Homo sapiens Antigen peptide transporter 1 (TAP1) (entries 1 to 270 of 810)

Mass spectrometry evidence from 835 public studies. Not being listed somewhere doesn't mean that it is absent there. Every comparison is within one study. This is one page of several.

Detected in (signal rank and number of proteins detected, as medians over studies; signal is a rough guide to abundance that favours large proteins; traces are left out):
CD8+ CAR-T cells | no. 230 of 6400 (1 study)
CD4+ CAR-T cells | no. 230 of 5100 (1 study)
macrophages | no. 250 of 3600 (2 studies, 120 to 380)
mature monocyte-derived dendritic cells (Homo sapiens with human herpesvirus 2) | no. 270 of 3800 (1 study)
THP-1 cells (Homo sapiens with Mycobacterium marinum) | no. 270 of 3100 (1 study)
monocyte-derived mature dendritic cells (Homo sapiens with Human alphaherpesvirus 2) | no. 350 of 3900 (1 study)
SW1990 cells | no. 470 of 7000 (1 study)
SCaBER cells | no. 420 of 5400 (1 study)
monocyte-derived mature dendritic cells (Homo sapiens with Human alphaherpesvirus 1) | no. 360 of 3900 (1 study)
CD8+ T cell clones | no. 320 of 2800 (1 study)
mature monocyte-derived dendritic cells (Homo sapiens with human herpesvirus 1) | no. 370 of 3800 (1 study)
monocyte-derived mature dendritic cells | no. 420 of 3900 (1 study)
mature monocyte-derived dendritic cells | no. 440 of 3800 (1 study)
alveolar type 2 epithelial cells | no. 390 of 2600 (1 study)
CD4+ T cells | no. 580 of 5200 (4 studies, 240 to 780)
bile duct | no. 580 of 4600 (1 study)
NCI-H23 cells | no. 630 of 5400 (2 studies, 440 to 830)
head and neck squamous cell carcinoma tumor | no. 820 of 9200 (1 study)
jejunal enterocytes | no. 700 of 6200 (1 study)
memory T cells | no. 680 of 5500 (1 study)
jejunal mucosa | no. 740 of 6400 (1 study)
regulatory T cells | no. 520 of 3100 (1 study)
T cells | no. 590 of 3900 (6 studies, 440 to 1700)
peripheral blood mononuclear cells | no. 740 of 5900 (5 studies, 710 to 1700)
N/TERT-1 keratinocytes | no. 800 of 6900 (1 study)
induced regulatory T cells | no. 580 of 3500 (1 study)
intestine | no. 510 of 2600 (1 study)
SU.86.86 cells | no. 910 of 7900 (1 study)
JJN-3 cells | no. 940 of 8400 (1 study)
activated CD4+ T cells | no. 610 of 3400 (1 study)
conventional CD4+ T cells | no. 580 of 3000 (1 study)
CD3+ T cells | no. 600 of 3100 (1 study)
spleen | no. 630 of 3200 (1 study)
CD8+ T cells | no. 550 of 2400 (4 studies, 470 to 690)
AML blasts | no. 870 of 5800 (2 studies, 680 to 1100)
liver metastasis | no. 960 of 7000 (1 study)
SeAx cells | no. 680 of 3500 (1 study)
lymphoblastoid cells | no. 700 of 3600 (2 studies, 400 to 1000)
intervertebral disc (Homo sapiens with Mycobacterium tuberculosis) | no. 450 of 1400 (1 study)
pleura | no. 920 of 5500 (1 study)
H226 cells | no. 690 of 3100 (1 study)
CD4+CCR6+ T cells | no. 900 of 5000 (1 study)
HEL cells | no. 940 of 5500 (1 study)
small intestine epithelium | no. 380 of 890 (1 study)
naive T cells | no. 970 of 5400 (1 study)
monocytes (Homo sapiens with Zika virus) | no. 720 of 2800 (1 study)
MKN45 cells | no. 670 of 2400 (1 study)
LP-1 cells | no. 1200 of 8100 (1 study)
MCF7-TR cells | no. 790 of 3100 (1 study)
monocyte-derived macrophages | no. 880 of 3900 (10 studies, middle half 760 to 1200)
OCI-Ly1 cells | no. 1300 of 7900 (1 study)
HFF-1 cells (Homo sapiens with Human betaherpesvirus 5) | no. 1000 of 5100 (1 study)
peripheral blood AML blasts | no. 1100 of 5500 (1 study)
cultured cancer cells | no. 1400 of 8300 (1 study)
epidermal keratinocytes | no. 810 of 2900 (3 studies, 400 to 1400)
sputum | no. 760 of 2600 (1 study)
jejunal enteroids | no. 1300 of 6700 (1 study)
NCI-H929 cells | no. 1400 of 8500 (1 study)
lung tumor | no. 1100 of 4700 (5 studies, 700 to 1500)
SET-2 cells | no. 1200 of 5900 (1 study)
blood neutrophils | no. 1000 of 3900 (8 studies, middle half 940 to 1200)
tonsil | no. 1100 of 5000 (1 study)
metastatic pancreatic ductal adenocarcinoma tumor | no. 1400 of 7000 (1 study)
astrocytes (Homo sapiens with Severe acute respiratory syndrome coronavirus 2) | no. 1200 of 5600 (1 study)
myospheres | no. 800 of 2500 (1 study)
hepatic stellate cells | no. 1300 of 6400 (1 study)
chronic lymphocytic leukemia cells | no. 1000 of 3800 (3 studies, 820 to 1200)
glioma stem cells | no. 1400 of 7000 (3 studies, 790 to 2700)
pericytes | no. 1400 of 6500 (1 study)
NCI-H2030 cells | no. 1300 of 5600 (2 studies, 1100 to 1400)
colorectal tumor | no. 1100 of 4000 (5 studies, 1000 to 2700)
bone marrow stromal stem cells | no. 1100 of 3700 (1 study)
peripheral blood leukemia cells | no. 1300 of 5600 (3 studies, 1200 to 1400)
breast tumor | no. 1200 of 4400 (6 studies, 540 to 2800)
PNT1A cells | no. 1300 of 5300 (1 study)
astrocytes (Homo sapiens with Human immunodeficiency virus 1 with Severe acute respiratory syndrome coronavirus 2) | no. 1300 of 5600 (1 study)
RPMI-8226 cells | no. 1300 of 4900 (3 studies, 840 to 1300)
ileum | no. 1100 of 3500 (1 study)
SD-1 cells | no. 1400 of 5700 (1 study)
ovarian tumor | no. 1600 of 7300 (3 studies, 1500 to 2400)
foreskin fibroblasts | no. 1600 of 7200 (1 study)
duodenum | no. 710 of 1500 (1 study)
lung adenocarcinoma cells | no. 1600 of 7100 (2 studies, 1100 to 2000)
KG-1a cells | no. 1400 of 6000 (1 study)
craniopharyngioma | no. 1100 of 3600 (1 study)
platelets | no. 1100 of 3300 (6 studies, 590 to 1400)
Hs 578T cells | no. 1400 of 5800 (1 study)
skin tumor | no. 1500 of 6500 (1 study)
HBLAK cells | no. 920 of 2400 (1 study)
trophectoderm stem cells | no. 1000 of 3000 (1 study)
HFE145 cells | no. 920 of 2400 (1 study)
circulating osteoprogenitor cells | no. 1000 of 2900 (1 study)
organotypic epidermis | no. 1600 of 6700 (1 study)
KMS-34 cells | no. 1300 of 4700 (1 study)
skin | no. 1200 of 3600 (8 studies, middle half 1000 to 1500)
Burkitt lymphoma tumor | no. 1400 of 4900 (1 study)
esophagus | no. 1300 of 4600 (4 studies, 350 to 3600)
umbilical cord blood | no. 920 of 2200 (1 study)
placenta barrier model | no. 1700 of 7000 (1 study)
thymus | no. 1100 of 3100 (1 study)
osteoblasts | no. 1700 of 7100 (1 study)
THP-1 macrophages | no. 1400 of 4800 (8 studies, middle half 990 to 1800)
BT40 cells | no. 1400 of 4600 (1 study)
tumor pericytes | no. 1500 of 5600 (1 study)
bronchoalveolar lavage fluid | no. 1400 of 4600 (1 study)
melanoma tumor | no. 1000 of 2700 (1 study)
B cells | no. 1100 of 2900 (3 studies, 400 to 2700)
NB1 cells | no. 1800 of 8300 (2 studies, 1500 to 2100)
NUGC-4 cells | no. 970 of 2300 (1 study)
GAMG cells | no. 1700 of 7000 (2 studies, 1200 to 2100)
H4 cells | no. 1500 of 5100 (1 study)
ovarian clear cell carcinoma cells | no. 1600 of 6100 (1 study)
iPSC-derived astrocytes (Homo sapiens with JC polyomavirus) | no. 1800 of 7600 (1 study)
LS1034 cells | no. 1800 of 7900 (1 study)
HGEK-16 gingival keratinocytes (Homo sapiens with Aggregatibacter aphrophilus with Aggregatibacter actinomycetemcomitans) | no. 1200 of 3300 (1 study)
oral squamous cell carcinoma | no. 1400 of 4600 (1 study)
OPM-2 cells | no. 1900 of 8100 (1 study)
HSMM-C3 cells | no. 1300 of 4100 (1 study)
cholangiocytes | no. 1800 of 7500 (1 study)
liver sinusoidal endothelial cells | no. 1700 of 6800 (1 study)
SCC-25 cells | no. 1200 of 3300 (1 study)
SW1463 cells | no. 1900 of 8600 (1 study)
bone marrow plasma cells | no. 1500 of 4900 (2 studies, 1100 to 1800)
pericytes (Homo sapiens with Human immunodeficiency virus 1 with Severe acute respiratory syndrome coronavirus 2) | no. 1700 of 6500 (1 study)
glioblastoma stem cells | no. 1100 of 2900 (2 studies, 580 to 1700)
distal colon | no. 830 of 1600 (1 study)
HGEK-16 gingival keratinocytes (Homo sapiens with Aggregatibacter aphrophilus) | no. 1200 of 3300 (1 study)
C-28/I2 cells | no. 1300 of 3800 (1 study)
CD34+ bone marrow cells | no. 1400 of 4100 (1 study)
keratinocytes | no. 1400 of 4200 (5 studies, 1000 to 2800)
pericytes (Homo sapiens with Severe acute respiratory syndrome coronavirus 2) | no. 1700 of 6500 (1 study)
naive B cells | no. 1200 of 3300 (2 studies, 1200 to 1300)
HGEK-16 gingival keratinocytes (Homo sapiens with Aggregatibacter actinomycetemcomitans) | no. 1200 of 3300 (1 study)
granulosa cells | no. 1400 of 4000 (4 studies, 1100 to 1500)
nasal mucosa | no. 1400 of 4000 (1 study)
proximal colon | no. 850 of 1600 (1 study)
monocytes | no. 1200 of 2900 (4 studies, 660 to 1500)
urothelial tumor cells | no. 1300 of 3700 (1 study)
AGS cells | no. 1600 of 5300 (3 studies, 1500 to 3000)
LM3 cells | no. 1600 of 5300 (1 study)
Ramos cells | no. 1800 of 6600 (3 studies, 1700 to 2600)
Hs 766T cells | no. 1200 of 2700 (1 study)
HGEK-16 gingival keratinocytes | no. 1200 of 3100 (1 study)
hCMEC/D3 cells | no. 1700 of 5500 (2 studies, 950 to 2400)
high-grade glioma | no. 1500 of 4600 (1 study)
OE33 cells | no. 1500 of 4600 (2 studies, 1300 to 1700)
K029A cells | no. 1800 of 6600 (1 study)
HMy2.C1R cells | no. 2000 of 7700 (1 study)
NALM-6 cells | no. 2100 of 8100 (1 study)
intermediate monocytes | no. 1500 of 4100 (1 study)
Calu-3 cells | no. 2000 of 7400 (2 studies, 1800 to 2100)
urothelial tumoroids | no. 1400 of 3800 (1 study)
acute myeloid leukemia cells | no. 1500 of 4300 (1 study)
pancreatic tumor epithelium | no. 1300 of 3200 (1 study)
pancreatic tumor | no. 1700 of 5100 (4 studies, 1300 to 3200)
BT12 cells | no. 1100 of 2400 (1 study)
lymphoma cell lines | no. 2200 of 9100 (1 study)
urinary bladder | no. 1600 of 4600 (1 study)
proximal tubular epithelial cells | no. 1900 of 6400 (1 study)
mobilized peripheral blood CD34+ cells | no. 2200 of 8300 (1 study)
SCC13 cells | no. 1600 of 4400 (1 study)
MDA-MB-435 cells | no. 1100 of 2000 (1 study)
intestinal organoid monolayers (Homo sapiens with microbial community) | no. 1900 of 6300 (1 study)
tumor | no. 1900 of 6200 (1 study)
pancreatic neuroendocrine neoplasm | no. 2000 of 7000 (1 study)
pancreatic cancer cell lines | no. 1400 of 3500 (1 study)
skin fibroblasts | no. 1600 of 4400 (7 studies, 1300 to 2400)
cultured adipocytes | no. 1900 of 6000 (1 study)
THP-1 cells | no. 1600 of 4400 (16 studies, middle half 1100 to 2600)
MD55A3 cells | no. 2200 of 7700 (1 study)
NCI-H292 cells | no. 1900 of 6000 (1 study)
PSN1 cells | no. 2300 of 8900 (1 study)
OKF6/TERT1 cells | no. 1600 of 4100 (1 study)
DKFZ-BT66 cells | no. 1900 of 5700 (1 study)
iPSC-derived astrocytes | no. 2000 of 6800 (4 studies, 1400 to 2800)
Capan-2 cells | no. 1700 of 4900 (1 study)
gastric tumor tissue immune cells | no. 1000 of 1600 (1 study)
T-ALL cells | no. 2200 of 7500 (1 study)
melanoma | no. 2100 of 7300 (3 studies, 1500 to 3800)
astrocytes | no. 1700 of 4800 (2 studies, 990 to 2500)
SUM159PT cells | no. 1900 of 5600 (4 studies, 1500 to 3500)
colorectal adenoma | no. 1800 of 5200 (2 studies, 1500 to 2100)
limbal epithelial stem cells | no. 1600 of 4100 (1 study)
SaOS-2 cells | no. 2100 of 7000 (1 study)
gastric cancer cell lines | no. 2200 of 7500 (1 study)
KG-1 cells | no. 2000 of 6000 (1 study)
lung alveoli | no. 1100 of 1700 (1 study)
glioblastoma cells | no. 2100 of 6400 (5 studies, 1600 to 2900)
DAOY cells | no. 2000 of 5900 (2 studies, 1800 to 2200)
Panc-1 cells | no. 2200 of 7200 (4 studies, 1600 to 4300)
olfactory mucosa | no. 1500 of 3300 (1 study)
DLD-1 cells | no. 2100 of 6600 (5 studies, 460 to 3300)
KYSE-270 cells | no. 2400 of 8300 (1 study)
left ventricle myocardium | no. 1300 of 2700 (1 study)
EOL-1 cells | no. 2000 of 5900 (1 study)
colon goblet cells | no. 2200 of 6800 (1 study)
Caco-2 cells | no. 2200 of 7100 (2 studies, 980 to 3500)
MNT-1 cells | no. 2000 of 5800 (2 studies, 1700 to 2300)
blood platelets | no. 1200 of 1900 (3 studies, 1100 to 1300)
LX-2 cells | no. 2300 of 7300 (2 studies)
diffuse intrinsic pontine glioma cells | no. 1600 of 3300 (1 study)
MUTZ-3 cells | no. 1700 of 4200 (1 study)
epidermis | no. 1300 of 2400 (2 studies, 940 to 1700)
terminal ileum | no. 1100 of 1500 (1 study)
Calu-3 cells (Homo sapiens with Severe acute respiratory syndrome coronavirus 2) | no. 2300 of 7400 (4 studies, 1900 to 2700)
CHME3 cells | no. 1700 of 3800 (1 study)
valve interstitial cells | no. 2400 of 7600 (1 study)
MDA-MB-468 cells | no. 2100 of 6200 (4 studies, 1300 to 2800)
KGN cells | no. 1800 of 4100 (3 studies, 1400 to 1900)
3D bone model | no. 1600 of 3300 (1 study)
CFPAC-1 cells | no. 1300 of 2300 (1 study)
patient-derived tumoroids | no. 2200 of 6600 (1 study)
endothelial colony forming cells | no. 2500 of 8300 (1 study)
BT-20 cells | no. 2500 of 8100 (1 study)
MOLT-4 cells | no. 2100 of 5600 (2 studies, 1900 to 2300)
osteosarcoma cells | no. 2300 of 7100 (1 study)
cultured breast cell line | no. 2300 of 6900 (1 study)
ovarian carcinoma | no. 1800 of 4400 (1 study)
leukemic stem/progenitor cells | no. 2500 of 7800 (1 study)
SUIT-2.028 cells | no. 1200 of 1700 (1 study)
CD34+ hematopoietic stem/progenitor cells | no. 2300 of 7000 (1 study)
SNU-423 cells | no. 2300 of 6600 (1 study)
HUVEC-CS cells | no. 2200 of 5900 (1 study)
skeletal muscle myotubes | no. 1600 of 3300 (1 study)
T47D cells | no. 2100 of 5700 (4 studies, 1400 to 3400)
A2780 cells | no. 2400 of 7300 (3 studies, 1500 to 5100)
intestinal epithelial cell monolayers | no. 2100 of 5500 (1 study)
blood outgrowth endothelial cells | no. 2600 of 8300 (1 study)
low-grade serous ovarian cancer cells | no. 1600 of 3400 (1 study)
decidua | no. 1200 of 1900 (1 study)
WI-38 cells | no. 1400 of 2500 (1 study)
lung | no. 1700 of 3400 (9 studies, middle half 1200 to 1800)
B-ALL cells | no. 1200 of 1800 (1 study)
podocytes | no. 1500 of 2700 (2 studies, 1300 to 1600)
germinal vesicle oocytes | no. 2200 of 6000 (1 study)
MCF10A cells | no. 2300 of 6300 (7 studies, 1400 to 3100)
OVCAR-8 cells | no. 2200 of 6000 (3 studies, 1600 to 3600)
ME-1 cells | no. 2200 of 5800 (1 study)
MRC-5 cells | no. 2200 of 5900 (1 study)
dermal lymphatic endothelial cells | no. 2000 of 4600 (1 study)
adrenal gland | no. 2200 of 5600 (2 studies, 2100 to 2300)
tumor-associated macrophages | no. 2000 of 4700 (2 studies, 770 to 3200)
cancer-associated fibroblasts | no. 2400 of 6700 (2 studies, 2000 to 2800)
U251 cells | no. 2400 of 6600 (2 studies, 2300 to 2400)
DKFZ-BT40 cells | no. 2200 of 5600 (1 study)
kidney tubular epithelial cells | no. 2800 of 9200 (1 study)
liver endothelial cells | no. 2700 of 8400 (1 study)
synovial membrane | no. 2500 of 7000 (1 study)
HPB-ALL cells | no. 1700 of 3200 (1 study)
monocyte-derived dendritic cells | no. 1400 of 2100 (1 study)
colon mucosa | no. 1800 of 3700 (4 studies, 1700 to 2100)
NCI-H660 cells | no. 2900 of 9500 (1 study)
pelvis | no. 2200 of 5400 (1 study)
enteroids | no. 2400 of 6300 (1 study)
JHOC-5 cells | no. 2500 of 6900 (2 studies, 1800 to 3200)
epithelium overlying fibroblastic foci | no. 1500 of 2500 (1 study)
RKO cells | no. 2400 of 6500 (6 studies, 2100 to 3300)
skin organoid epidermis | no. 2500 of 7100 (1 study)
neutrophils | no. 1700 of 3100 (4 studies, 1400 to 2400)
THP-1 macrophages (Homo sapiens with Vaccinia virus) | no. 2600 of 7200 (1 study)
MDA-MB-415 cells | no. 1900 of 4000 (1 study)
meibomian gland carcinoma cells | no. 1900 of 3800 (1 study)
MDA-MB-231 cells | no. 2200 of 5100 (25 studies, middle half 1800 to 2800)
MM.1S cells | no. 2300 of 5600 (8 studies, middle half 2000 to 2700)
pancreatic stroma | no. 1400 of 2000 (1 study)
thoracic aorta | no. 2500 of 6800 (1 study)
fibroblasts | no. 2500 of 6800 (5 studies, 1600 to 4400)
HSB-2 cells | no. 1800 of 3300 (1 study)
kidney endothelial cells | no. 2900 of 8500 (1 study)
A549 cells (Homo sapiens with Simian adenovirus Y25 with Severe acute respiratory syndrome coronavirus 2) | no. 2500 of 6400 (1 study)